# Arabidopsis thaliana TGG3, Putative myrosinase 3

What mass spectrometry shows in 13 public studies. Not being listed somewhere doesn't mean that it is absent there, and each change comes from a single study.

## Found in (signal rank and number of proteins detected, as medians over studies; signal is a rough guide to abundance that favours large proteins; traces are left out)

whole plant [no. 210 of 7300 (2 studies, 190 to 230)]
seedling [no. 720 of 5400 (6 studies, 300 to 4100)]
shoot [no. 890 of 3800 (2 studies, 160 to 1600)]
leaf epidermis [no. 2400 of 3700 (1 study)]

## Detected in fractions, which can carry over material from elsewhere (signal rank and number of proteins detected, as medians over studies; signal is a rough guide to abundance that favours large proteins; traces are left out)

leaf apoplast, apoplastic fluid [no. 150 of 1800 (1 study)]
leaf apoplast, apoplastic fluid (Arabidopsis thaliana with Albugo laibachii) [no. 190 of 2000 (1 study)]
leaf apoplast, apoplastic fluid (Arabidopsis thaliana with Albugo candida) [no. 300 of 2000 (1 study)]

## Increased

150 mM NaCl for 2 days vs untreated, in Col-0, in seedlings of Arabidopsis thaliana Col-0: 2.7× (n=3)

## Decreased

48 h phosphate resupply vs continued phosphate starvation, in shoots of Arabidopsis thaliana seedlings: 1.8× (n=4)